**Amuc_1618 (Riboflavin synthase), Akkermansia muciniphila**

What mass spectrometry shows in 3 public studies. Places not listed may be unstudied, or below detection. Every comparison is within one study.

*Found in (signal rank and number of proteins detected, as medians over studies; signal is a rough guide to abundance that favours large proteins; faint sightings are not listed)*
- cultured cells — rank 660 of 1500 (1 study)
- feces (Mus musculus with Bacteroides caecimuris with Akkermansia muciniphila) — rank 2400 of 3900 (1 study)

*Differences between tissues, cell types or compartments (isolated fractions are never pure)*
- secreted fractions of Akkermansia muciniphila culture medium; extracellular vesicles vs EV-free supernatant: 1.9-fold lower (n=3)